Ferredoxin--NADP reductase, chloroplastic (CHLRE_11g476750v5) in Chlamydomonas reinhardtii

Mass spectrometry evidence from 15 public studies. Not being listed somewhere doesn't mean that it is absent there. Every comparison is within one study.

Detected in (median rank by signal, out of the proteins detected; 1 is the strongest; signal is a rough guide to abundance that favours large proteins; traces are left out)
cultured cells; #42 of 2600 (12 studies, middle half 25 to 64)

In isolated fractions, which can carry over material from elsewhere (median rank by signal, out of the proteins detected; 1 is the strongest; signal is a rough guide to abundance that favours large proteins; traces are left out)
cultured cells, membranes; #36 of 1800 (1 study)
cultured cells, thylakoids; #46 of 2200 (1 study)
cultured cells, thylakoid membranes; #120 of 1300 (1 study)